Title: Schizosaccharomyces pombe Phosphatidylserine decarboxylase proenzyme 3 (psd3)

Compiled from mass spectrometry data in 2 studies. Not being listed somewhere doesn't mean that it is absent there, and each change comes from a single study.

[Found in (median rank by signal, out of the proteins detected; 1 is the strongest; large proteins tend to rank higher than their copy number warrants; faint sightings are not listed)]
cultured cells | #2200 of 3600 (1 study)

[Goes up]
phosphate-free medium for 4 h vs before starvation, in Schizosaccharomyces pombe whole-cell lysates: 1.4×
phosphate-free medium for 8 h vs before starvation, in Schizosaccharomyces pombe whole-cell lysates: 2.1×
phosphate-free medium for 12 h vs before starvation, in Schizosaccharomyces pombe whole-cell lysates: 2.4×
phosphate-free medium for 24 h vs before starvation, in Schizosaccharomyces pombe whole-cell lysates: 2.7×